REC8, Meiotic recombination protein REC8 in Saccharomyces cerevisiae

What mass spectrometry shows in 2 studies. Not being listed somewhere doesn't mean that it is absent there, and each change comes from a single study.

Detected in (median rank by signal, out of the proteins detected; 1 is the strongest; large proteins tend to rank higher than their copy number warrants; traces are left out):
meiotic cells  no. 950 of 2600 (1 study)

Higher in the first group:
5 h vs 0 h in sporulation medium [diploid SK1 budding yeast cells]: 1.9x (n=3)
ndt80 deletion vs wild type, both at 10 h in sporulation medium [diploid SK1 budding yeast cells]: 2.3x (n=3)